**Oryctolagus cuniculus EPHX1 Epoxide hydrolase 1**

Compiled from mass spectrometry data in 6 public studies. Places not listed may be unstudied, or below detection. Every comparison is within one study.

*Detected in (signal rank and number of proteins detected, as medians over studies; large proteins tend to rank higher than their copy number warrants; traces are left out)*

• liver; #3 of 800 (3 studies, 3 to 10)
• liver (Oryctolagus cuniculus with Rabbit haemorrhagic disease virus); #6 of 1200 (1 study)
• adipose-derived mesenchymal stem cells; #380 of 1800 (1 study)
• heart left ventricle; #660 of 4300 (1 study)

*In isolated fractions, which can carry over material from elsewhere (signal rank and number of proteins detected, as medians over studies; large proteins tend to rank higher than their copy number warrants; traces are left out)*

• brain, extracellular vesicles; #460 of 1600 (1 study)